## Trafd1, TRAF-type zinc finger domain-containing protein 1, Mus musculus [Q3UDK1]

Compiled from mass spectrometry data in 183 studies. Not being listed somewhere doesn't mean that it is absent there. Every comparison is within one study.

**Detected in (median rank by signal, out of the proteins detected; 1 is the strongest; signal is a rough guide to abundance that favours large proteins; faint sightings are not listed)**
- round spermatids	rank 990 of 5200 (1 study)
- late 1-cell embryo	rank 1200 of 5200 (2 studies, 510 to 1800)
- reticulocytes	rank 850 of 2500 (1 study)
- 1-cell embryo	rank 880 of 2500 (1 study)
- MII oocytes	rank 1400 of 5200 (3 studies, 650 to 1900)
- testis	rank 1800 of 5900 (7 studies, 930 to 5900)
- late 2-cell embryo	rank 1800 of 5200 (2 studies, 1000 to 2600)
- MutuDC cells	rank 2100 of 6400 (1 study)
- cecal submucosal edema	rank 1200 of 2100 (1 study)
- bone marrow inflammatory monocytes	rank 2200 of 6700 (1 study)
- bone marrow monocytes	rank 1700 of 4100 (1 study)
- bone marrow-derived macrophages	rank 2000 of 5600 (10 studies, middle half 1600 to 2600)
- mini-oocytes	rank 2200 of 6000 (1 study)
- spleen T cells	rank 1700 of 3300 (1 study)
- retina	rank 2200 of 4800 (7 studies, 1500 to 3200)
- oocytes	rank 1900 of 3500 (2 studies, 580 to 3200)
- lens fiber cells	rank 1600 of 2300 (1 study)
- immortalized bone marrow-derived macrophages	rank 2400 of 5100 (3 studies, 2300 to 3100)
- cytotoxic T cells	rank 2800 of 6600 (5 studies, 2200 to 3400)
- colon epithelial cells	rank 2600 of 5800 (2 studies, 1300 to 4000)
- liver sinusoidal endothelial cells	rank 2800 of 6500 (1 study)
- splenic red pulp macrophages	rank 2800 of 6400 (1 study)
- CD8+ T cells	rank 2900 of 6700 (8 studies, middle half 2400 to 3300)
- cortical thymic epithelial cells	rank 2000 of 2900 (1 study)
- activated splenocytes	rank 2700 of 5000 (1 study)
- primary myoblasts	rank 3000 of 6000 (1 study)
- AML cells	rank 2900 of 5600 (1 study)
- blood progenitor cells	rank 3500 of 8300 (1 study)
- embryonic cerebral cortex	rank 3100 of 6200 (2 studies)
- neocortex	rank 2900 of 5100 (1 study)
- full-grown oocytes	rank 2400 of 3400 (1 study)
- hepatocytes	rank 3100 of 5800 (2 studies, 2300 to 3800)
- neural retina	rank 3300 of 6200 (2 studies, 3200 to 3300)
- intestinal crypts	rank 2700 of 4100 (1 study)
- T cells	rank 3600 of 7400 (1 study)
- spinal cord macrophages	rank 3800 of 8400 (1 study)
- podocytes	rank 3600 of 7400 (1 study)
- subcutaneous white adipose tissue	rank 3500 of 6900 (2 studies, 3400 to 3600)
- cultured microglia	rank 3500 of 7000 (1 study)
- epididymal white adipose tissue	rank 3500 of 6700 (2 studies, 3300 to 3700)
- cortical neurons (Mus musculus with West Nile virus)	rank 3000 of 4800 (1 study)
- cortical neurons	rank 3600 of 6900 (3 studies, 2800 to 3800)
- embryonic fibroblasts	rank 4000 of 8200 (5 studies, 3300 to 6000)
- diaphragm	rank 3500 of 6100 (1 study)
- RAW264.7 cells	rank 3500 of 6200 (1 study)
- activated B cells	rank 4000 of 7800 (2 studies, 3500 to 4500)
- cerebral cortex	rank 4000 of 7500 (2 studies, 3000 to 4900)
- intestine	rank 4100 of 7800 (2 studies, 2700 to 5500)
- stomach	rank 4200 of 8000 (2 studies, 3900 to 4600)
- subcutaneous adipose tissue	rank 4400 of 8700 (1 study)
- hippocampal neurons	rank 4100 of 7300 (2 studies, 3000 to 5200)
- lung tumor	rank 3600 of 5500 (1 study)
- microglia	rank 3800 of 6300 (5 studies, 95 to 5300)
- liver	rank 3900 of 6500 (19 studies, middle half 3300 to 4400)
- cerebellum	rank 3600 of 5500 (1 study)
- right ventricle	rank 3500 of 5100 (1 study)
- posterior presomitic mesoderm	rank 4400 of 7800 (1 study)
- skeletal muscle	rank 4300 of 7500 (2 studies, 3400 to 5200)
- glomerulus	rank 3900 of 6300 (1 study)
- colon	rank 4900 of 9400 (2 studies, 4600 to 5100)
- spleen	rank 4500 of 8100 (7 studies, 2600 to 5400)
- heart	rank 4000 of 6200 (4 studies, 2300 to 4700)
- CD4+ T cells	rank 4200 of 7100 (6 studies, 2900 to 4900)
- preosteoclasts	rank 3800 of 5600 (1 study)
- blood myeloid cells	rank 3900 of 6000 (1 study)
- γδT17 cells	rank 4000 of 6100 (1 study)
- B cells	rank 4300 of 7200 (2 studies, 3900 to 4800)
- brain	rank 4500 of 7800 (3 studies, 3100 to 5500)
- visceral adipose tissue	rank 4800 of 8700 (1 study)
- Th2 cells	rank 4400 of 7200 (2 studies, 4100 to 4700)
- J774A.1 cells	rank 4000 of 5900 (1 study)
- thymus	rank 4700 of 7900 (2 studies, 3900 to 5400)
- lung	rank 4900 of 8400 (5 studies, 2500 to 5900)
- glomeruli	rank 5200 of 9700 (1 study)
- neural progenitor cells	rank 4200 of 6300 (1 study)
- Th17 cells	rank 4100 of 6000 (1 study)
- colon epithelium (Mus musculus with Citrobacter rodentium)	rank 4300 of 6300 (1 study)
- peritoneal macrophages	rank 4400 of 6800 (1 study)
- anterior presomitic mesoderm	rank 4800 of 7800 (1 study)
- embryo head	rank 4700 of 7400 (1 study)
- N9 microglia	rank 4300 of 6300 (1 study)
- somites	rank 4900 of 7800 (1 study)
- forearm bone	rank 4400 of 6400 (1 study)
- ovary	rank 5000 of 7900 (1 study)
- NIH-3T3 cells	rank 4700 of 6800 (1 study)
- thoracic aorta	rank 5100 of 7900 (1 study)
- paw skin	rank 4800 of 6900 (2 studies, 4400 to 5100)
- hippocampus	rank 5000 of 7300 (3 studies, 4400 to 5300)
- MIN6 cells	rank 5400 of 8300 (1 study)
- primary neurons	rank 5700 of 9200 (1 study)
- brown adipose tissue	rank 5500 of 7900 (1 study)
- kidney	rank 6600 of 11000 (1 study)

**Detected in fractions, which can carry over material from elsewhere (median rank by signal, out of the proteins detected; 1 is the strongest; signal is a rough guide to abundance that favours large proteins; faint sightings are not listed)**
- bone marrow, cytoplasm	rank 1600 of 7300 (1 study)

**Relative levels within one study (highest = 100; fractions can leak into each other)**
- late 1-cell embryo 100, MII oocytes 81, late 2-cell embryo 50, 4-cell embryo 35, down to blastocyst 10
- cultured microglia 100, microglia 88, BV-2 cells 16
- fractions of neural stem cells: cytosol 100, whole 78, nucleus 20

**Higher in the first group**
- primary B cells from mouse lymph nodes, activated in culture; LPS + IL-4 stimulation vs naive: 16-fold (n=3)
- CD19+ B cells sorted from lymph nodes of adult C57BL/6 mice; LPS and IL-4 (24 h) vs naive: 7.1-fold (n=3)
- B cells purified from lymph nodes of adult C57BL/6 mice; anti-CD40 (40 h) vs naive: 1.9-fold (n=3)
- B cells purified from lymph nodes of adult C57BL/6 mice; anti-CD40 + IL-4 (40 h) vs naive: 5.6-fold (n=3)
- B cells purified from lymph nodes of adult C57BL/6 mice; anti-IgM (40 h) vs naive: 2-fold (n=3)
- B cells purified from lymph nodes of adult C57BL/6 mice; anti-IgM + anti-CD40 (40 h) vs naive: 3.1-fold (n=3); this study has 2 more such comparisons
- bone marrow-derived macrophages of C57BL/6 mice differentiated in culture with CSF1; LPS vs untreated: 2.6-fold (n=3)
- bone marrow-derived macrophages differentiated in vitro with M-CSF from C57BL/6J mice; LPS (10 ng/ml, 24 h) vs untreated: 3.4-fold (n=4)
- EpCAM+ colonic epithelial cells sorted from distal colon of C57BL/6 mice; wild-type C. rodentium-attached cells (6 dpi) vs uninfected: 1.6-fold (n=3)
- EpCAM+ colonic epithelial cells sorted from distal colon of C57BL/6 mice; CRM12 C. rodentium-attached cells (6 dpi) vs uninfected: 1.3-fold (n=3)
- immortalized adult-derived mouse microglial (IMG) cells; LPS (24 h) vs untreated, in wild type cells: 3.3-fold (n=3)
- immortalized adult-derived mouse microglial (IMG) cells; LPS (24 h) vs untreated, in Kdm5b knockout cells: 2.8-fold (n=3)
- immortalized bone-marrow-derived macrophages from mice; Pam3CSK4 priming then transfected Kdo2-lipid A vs untreated: quantified only in Primed + Kdo2 (n=3)
- immortalized mouse macrophages (wild type); LPS (6 h) vs untreated: 2.5-fold (n=3)
- immortalized mouse macrophages with CRISPR MARCKS knockout; LPS (6 h) vs untreated, in MARCKS knockout cells: 3.5-fold (n=3)
- immortalized mouse macrophages with CRISPR MARCKS knockout; LPS (24 h) vs untreated, in MARCKS knockout cells: 2.9-fold (n=3)
- intestinal epithelial cells isolated from the colon of mice; wild-type Citrobacter rodentium infection vs uninfected: 2.3-fold (n=2)
- kidney of adult male C57BL/6 mice; sepsis-associated acute kidney injury vs sepsis without kidney injury, both 24 h after LPS: 12-fold (n=6)
- Lin-negative leukemia stem cells sorted from spleens of leukemic mice; Slc6a6 (TauT) knockout vs wild type: 1.9-fold (n=5)
- cytoplasmic fraction of livers from 3-month-old C57BL/6 mice; hepatocyte-specific Atg7 knockout vs control: 3.6-fold
- mouse macrophages in culture; Neisseria OMVs (50 µg/mL, 24 h) vs PBS: 9.6-fold (n=3)
- macrophages differentiated in culture from mouse Hoxb8 progenitors with M-CSF; LPS (100 ng/ml, 24 h) vs untrained: 5.1-fold (n=4)
- macrophages differentiated in culture from mouse Hoxb8 progenitors with M-CSF; poly(I:C) (10 µg/ml, 24 h) vs untrained: 6.3-fold (n=4)
- cultured primary mouse mast cells; IL-4 vs untreated: 1.6-fold (n=4)
- mouse MH22a hepatoma cells; tirapazamine-resistant subline (kept in 5 µM tirapazamine) vs parental line: 1.6-fold (n=3)
- oocyte-like cells (mini-oocytes) induced in culture from mouse embryonic stem cells vs fully grown oocytes collected from ovaries of mice; 4F mini-oocytes (day 21) vs in vivo fully grown oocytes: 2-fold (n=3)
- pancreas of mice; cerulein-induced acute pancreatitis vs sham: 1.9-fold (n=6)
- mouse RAW264.7 macrophage cell line; IFN-γ and LPS (24 h) vs untreated: 19-fold (n=3, technical repeats)
- phagosomes isolated from RAW264.7 mouse macrophages; IFN-γ activation vs resting: 2.5-fold (n=3)
- RAW264.7-Dox-Cas9 mouse macrophage cells with Cas9 induced by doxycycline; Psmb7 knockout vs ROSA control knockout, untreated: 2.2-fold (n=3)
- RAW264.7-Dox-Cas9 mouse macrophage cells with Cas9 induced by doxycycline; LPS vs untreated, in ROSA control knockout cells: 4.7-fold (n=3)
- in vitro-expanded IL-17-producing γδ T cells from mouse lymph nodes; IL-1β and IL-23 (psoriatic) vs IL-7 alone (homeostatic): 2-fold (n=12)

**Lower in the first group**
- mouse oocytes and preimplantation embryos; 8-cell embryo vs 4-cell embryo: 1.5-fold (n=3)
- bone marrow-derived macrophages differentiated in vitro with M-CSF from C57BL/6J mice; LPS plus dexamethasone vs LPS alone (24 h): 2.2-fold (n=4)
- brain of C57BL/6J mice; 4 weeks vs 1 week of age: 1.9-fold (n=9)
- primary CD4+ T cells from mice transduced with an empty vector; CD3/CD28 activation for 24 h vs non-stimulated, empty vector: 1.6-fold (n=4)
- immortalized adult-derived mouse microglial (IMG) cells; Kdm5b knockout pool vs wild type, both with LPS for 24 h: 1.7-fold (n=3)
- immortalized bone marrow-derived macrophages (iBMDMs) from mouse; norbergenin (50 µM, 1 h) pretreatment before LPS vs LPS alone: 4.7-fold (n=4)
- mouse oocytes and preimplantation embryos; late 2-cell embryo vs late 1-cell embryo: 2-fold (n=3)
- liver of male C57BL/6 mice; NPLC0393 vs no NPLC0393, both with CCl4: 1.4-fold (n=3)
- oocytes isolated from mouse ovaries; postnatal day 5 vs day 2: 1.6-fold (n=6)
- primary hepatocytes isolated from liver of adult male C57BL/6NTac mice and 2D-cultured vs liver of adult male C57BL/6NTac mice; 24 h 2D culture of primary hepatocytes vs whole liver: 1.9-fold (n=8)
- subcutaneous white adipose tissue of male C57BL/6J mice; cold (5 °C) vs thermoneutral (30 °C), 3 weeks: 1.5-fold (n=5)
- testes of adult mice; Mov10l1 conditional knockout vs littermate control: 1.8-fold (n=5)
- testis of six-week-old male C57 mice; NHWD870 (4 mg/kg, 3 weeks) vs untreated: 1.3-fold (n=3)

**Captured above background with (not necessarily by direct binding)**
- affinity pull-downs from cultured mouse cells; wild-type bait pull-down vs control pull-down: quantified only in wild-type bait (n=3)
- anti-FLAG pull-downs from Atg7 knockout mouse embryonic fibroblasts; ATG7(2) pull-down vs empty vector pull-down: quantified only in ATG7(2) bait (n=3)
- anti-HA pull-downs from immortalized mouse embryonic fibroblasts; LysoTag lysosome IP vs mock IP, VPS35 D620N: quantified only in D620N lysosome IP (n=6)

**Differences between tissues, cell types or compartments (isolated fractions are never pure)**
- Mus musculus nuclear extract; kidney vs liver, ZT4: 2.1-fold lower (n=3)
- Mus musculus nuclear extract; kidney vs liver, ZT7: 2.1-fold lower (n=3)
- Mus musculus nuclear extract; kidney vs liver, ZT10: 2.4-fold lower (n=3)
- Mus musculus nuclear extract; lung vs liver, ZT7: 1.6-fold lower (n=3)
- mouse neural stem cells; nucleus vs whole cell input: 3.7-fold lower (n=4)
- mouse neural stem cells; nucleus vs cytosol: 5-fold lower (n=4)
- Mus musculus; outer nuclear layer vs photoreceptor segments, in control mice: 1.5-fold lower (n=6)

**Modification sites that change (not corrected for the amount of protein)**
- S278 phosphorylation (Q3UDK1): mouse 3T3-L1 adipocytes differentiated in culture; chronic insulin vs untreated, both insulin-stimulated: 1.7-fold lower (n=4)
- S278 phosphorylation (Q3UDK1): mouse 3T3-L1 adipocytes differentiated in culture; dexamethasone vs untreated, both insulin-stimulated: 1.8-fold higher (n=4)
- S278 phosphorylation (Q3UDK1): mouse 3T3-L1 adipocytes differentiated in culture; TNF vs untreated, both insulin-stimulated: 2.1-fold higher (n=4)
- S278 phosphorylation (Q3UDK1): mouse 3T3-L1 adipocytes differentiated in culture; antimycin A vs untreated, both insulin-stimulated: 1.8-fold higher (n=4); this study has 2 more such comparisons
- S448 phosphorylation (Q3UDK1): 3T3-L1 adipocytes differentiated in culture from fibroblasts; insulin stimulation vs no insulin, both untreated: 7.2-fold higher (n=4)
- S450 phosphorylation (Q3UDK1): 3T3-L1 adipocytes differentiated in culture from fibroblasts; BCNU and auranofin (2 h) vs untreated, both stimulated with insulin: 4.1-fold lower (n=4)
- S450 phosphorylation (Q3UDK1): mouse 3T3-L1 adipocytes differentiated in culture; insulin (100 nM, 10 min) vs no insulin, in control cells: 4.5-fold higher (n=6)
- S450 phosphorylation (Q3UDK1): mouse 3T3-L1 adipocytes differentiated in culture; insulin (100 nM, 10 min) vs no insulin, in chronic insulin-treated cells: 4.2-fold higher (n=4)
- S450 phosphorylation (Q3UDK1): mouse 3T3-L1 adipocytes differentiated in culture; insulin (100 nM, 10 min) vs no insulin, in dexamethasone-treated cells: 3.5-fold higher (n=4)
- S450 phosphorylation (Q3UDK1): mouse 3T3-L1 adipocytes differentiated in culture; insulin (100 nM, 10 min) vs no insulin, in TNF-treated cells: 4.5-fold higher (n=4); this study has 5 more such comparisons
- S450 phosphorylation (Q3UDK1): cultured hippocampal neurons from mouse embryos (DIV21); high KCl (56 mM, 5 min) vs low KCl (5.6 mM, 5 min): 2-fold lower (n=4)
- S478 phosphorylation (Q3UDK1): mouse 3T3-L1 adipocytes differentiated in culture; dexamethasone vs untreated, both insulin-stimulated: 1.8-fold higher (n=4)
- S478 phosphorylation (Q3UDK1): mouse 3T3-L1 adipocytes differentiated in culture; dexamethasone vs untreated, both unstimulated: 1.8-fold higher (n=4)